**CD109 molecule (CD109) in Gallus gallus [A0A8V0X5U5]**

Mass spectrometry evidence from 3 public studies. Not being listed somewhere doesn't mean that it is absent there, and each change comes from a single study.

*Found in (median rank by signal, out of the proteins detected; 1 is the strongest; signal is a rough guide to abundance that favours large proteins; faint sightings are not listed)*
embryonic fibroblasts | #420 of 2300 (1 study)
blood plasma | #420 of 660 (1 study)

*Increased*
blood plasma of Ross 308 broiler chickens | resilient vs susceptible birds, 48 h after H7N1 HPAIV infection | 2.9-fold (n=2)

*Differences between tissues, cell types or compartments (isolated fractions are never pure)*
Gallus gallus embryo cells | migrasomes (collagen) vs cell body | 2.2-fold higher (n=3)
Gallus gallus embryo cells | migrasomes (trypsin) vs cell body | 2.1-fold higher (n=2)